Title: YER010C, 4-hydroxy-4-methyl-2-oxoglutarate aldolase in Saccharomyces cerevisiae

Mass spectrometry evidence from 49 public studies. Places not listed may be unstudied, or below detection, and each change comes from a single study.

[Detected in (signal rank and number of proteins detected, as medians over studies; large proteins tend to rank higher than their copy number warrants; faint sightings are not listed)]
* cultured cells [rank 1700 of 3700 (44 studies, middle half 1300 to 2000)]
* meiotic cells [rank 1600 of 2600 (1 study)]

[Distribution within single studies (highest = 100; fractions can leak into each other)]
* fractions of cultured cells: 100 kDa filter retentate 100, 50 kDa filter retentate 80

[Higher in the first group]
* Hsf1 depletion with Msn2/Msn4 deletion vs wild type, at 37 °C for 60 min, in Saccharomyces cerevisiae cells: quantified only in Mutant pellet 37C (n=3)
* 5 h vs 0 h in sporulation medium, in diploid SK1 budding yeast cells: 2× (n=3)
* 10 h vs 0 h in sporulation medium, in diploid SK1 budding yeast cells: 2.7× (n=3)
* desiccated and rehydrated soluble fraction vs total lysate, in clarified lysate of Saccharomyces cerevisiae BY4742 cells from log-phase culture: 1.8× (n=3)
* ethanol vs glucose as carbon source, wild type, in Saccharomyces cerevisiae cells: 1.5× (n=4)
* prior heat shock vs no heat shock, 1 h glucose starvation, in haploid Saccharomyces cerevisiae cells grown in SCD medium: 1.7× (n=4)